## RSM26 – Small ribosomal subunit protein mS42 in Saccharomyces cerevisiae

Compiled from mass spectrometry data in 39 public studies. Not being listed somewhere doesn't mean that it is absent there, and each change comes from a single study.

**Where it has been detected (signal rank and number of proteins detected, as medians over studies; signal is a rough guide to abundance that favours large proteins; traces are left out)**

* cultured cells	no. 1800 of 3700 (29 studies, middle half 1600 to 2200)
* colonies	no. 1700 of 2500 (1 study)

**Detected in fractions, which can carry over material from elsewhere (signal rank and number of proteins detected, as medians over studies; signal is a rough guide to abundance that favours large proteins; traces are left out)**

* cultured cells, mitochondria	no. 270 of 1400 (5 studies, 170 to 310)
* cultured cells, nucleus	no. 530 of 3300 (1 study)
* cultured cells, 1,000 g pellet	no. 870 of 3900 (1 study)
* cultured cells, 3,000 g pellet	no. 880 of 3900 (1 study)

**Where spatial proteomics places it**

* mitochondrion	yeast cells

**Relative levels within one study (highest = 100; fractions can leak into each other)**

* fractions of cultured cells: 3,000 g pellet 100, 1,000 g pellet 99, 6,000 g pellet 34

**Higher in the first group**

* atg13 deletion vs wild type, both under nitrogen starvation — Saccharomyces cerevisiae W303-derived yeast cells — 1.6-fold (n=3)
* atg13 pho81 double deletion vs wild type, both under nitrogen starvation — Saccharomyces cerevisiae W303-derived yeast cells — 1.5-fold (n=3)
* ethanol vs glucose as carbon source, wild type — Saccharomyces cerevisiae cells — 2.1-fold (n=4)

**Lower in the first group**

* prior heat shock vs no heat shock, 1 h glucose starvation — haploid Saccharomyces cerevisiae cells grown in SCD medium — 1.7-fold (n=4)

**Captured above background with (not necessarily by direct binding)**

* HA-PUB1 WT pull-down vs background control pull-down — anti-HA pull-downs from Saccharomyces cerevisiae cell lysates — 11-fold (n=5)
* FLAG-tagged Jlp2 pull-down vs HA-tagged Jlp2 control — anti-FLAG pull-downs from Saccharomyces cerevisiae cells — 8.9-fold (n=4)